**RPL27 Large ribosomal subunit protein bL27c in Arabidopsis thaliana**

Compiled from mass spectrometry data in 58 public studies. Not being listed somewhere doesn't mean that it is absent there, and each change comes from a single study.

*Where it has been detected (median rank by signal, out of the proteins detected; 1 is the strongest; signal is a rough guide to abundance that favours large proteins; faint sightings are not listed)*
rosette; #370 of 3100 (4 studies, 240 to 400)
shoot; #460 of 4400 (5 studies, 170 to 1300)
leaf; #370 of 2500 (15 studies, middle half 250 to 580)
seedling; #530 of 3800 (16 studies, middle half 300 to 1200)
whole plant; #810 of 4600 (5 studies, 53 to 1200)
seedling (Arabidopsis thaliana with Actinacidiphila bryophytorum); #1000 of 2400 (1 study)
seedling (Arabidopsis thaliana with Actinacidiphila cocklensis); #1100 of 2400 (1 study)
seed; #2000 of 7800 (1 study)
mature pollen; #1400 of 3700 (1 study)

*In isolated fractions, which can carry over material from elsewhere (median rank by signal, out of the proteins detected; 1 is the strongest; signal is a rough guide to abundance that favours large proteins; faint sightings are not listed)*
seed, monosomes; #200 of 6300 (1 study)
leaf, membranes; #230 of 2600 (1 study)
leaf, soluble fraction; #210 of 2000 (2 studies, 200 to 210)
chloroplasts; #360 of 3700 (1 study)
leaf, thylakoid membranes; #200 of 1100 (3 studies, 140 to 260)
shoot, thylakoids; #380 of 2600 (1 study)
leaf, cell wall; #500 of 2300 (1 study)
seed, polysomes; #1300 of 5300 (1 study)

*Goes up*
48 h vs 26 h after imbibition, in seeds of Arabidopsis thaliana Col-0: 9.2× (n=3)
72 h vs 48 h after imbibition, in seeds of Arabidopsis thaliana Col-0: 2.2× (n=3)
24 h white light vs 0 h (etiolated), in whole seedlings of Arabidopsis thaliana Col-0 grown 3 days in the dark: 5× (n=3)
48 h white light vs 0 h (etiolated), in whole seedlings of Arabidopsis thaliana Col-0 grown 3 days in the dark: 5.7× (n=3)
72 h white light vs 0 h (etiolated), in whole seedlings of Arabidopsis thaliana Col-0 grown 3 days in the dark: 4.8× (n=3)
96 h white light vs 0 h (etiolated), in whole seedlings of Arabidopsis thaliana Col-0 grown 3 days in the dark: 5.5× (n=3)

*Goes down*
simultaneous copper and iron deficiency vs control, in rosette leaves of hydroponically grown Arabidopsis thaliana Col-0 plants: 2.1× (n=4)
pNHP2 line vs wild type, in leaves of 28-day-old Arabidopsis thaliana plants: 1.7× (n=3)
Cvi-0 vs Col-0, imbibed seeds, monosomal fraction, in seeds of Arabidopsis thaliana accession Cvi-0 vs seeds of Arabidopsis thaliana accession Col-0: 8.9× (n=3)
lincomycin vs untreated, in Col-0, in 6-day-old Arabidopsis thaliana Col-0 seedlings: 37× (n=3)
var1-1 mutant vs wild type, under cold stress at 12 °C, in whole Arabidopsis thaliana plants: 4.5× (n=3)
nitrogen starvation vs control with nitrogen, in Arabidopsis thaliana Col-0 plants: 2.4× (n=4)
nitrogen starvation vs control with nitrogen, in atg5 knockout, in Arabidopsis thaliana plants: 3.6× (n=4)
nitrogen starvation vs control with nitrogen, in atg7 knockout, in Arabidopsis thaliana plants: 5.2× (n=4)
nitrogen starvation vs control with nitrogen, in atg8 nine-gene mutant, in Arabidopsis thaliana plants: 3× (n=4)

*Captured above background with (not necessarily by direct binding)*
ERC1-TurboID pull-down vs TurboID alone, in streptavidin pull-downs of biotinylated proteins from Arabidopsis thaliana seedlings expressing TurboID: 5.3× (n=3)
TurboID-ROP6 pull-down vs TurboID-YFP alone, both mock-treated, in streptavidin pull-downs from 7-day-old Arabidopsis thaliana seedlings expressing TurboID-Venus-ROP6 vs streptavidin pull-downs from 7-day-old Arabidopsis thaliana seedlings expressing TurboID-YFP: 4× (n=3)
TurboID-ROP6 pull-down vs TurboID-YFP alone, both IAA-treated, in streptavidin pull-downs from 7-day-old Arabidopsis thaliana seedlings expressing TurboID-Venus-ROP6 vs streptavidin pull-downs from 7-day-old Arabidopsis thaliana seedlings expressing TurboID-YFP: 2.8× (n=3)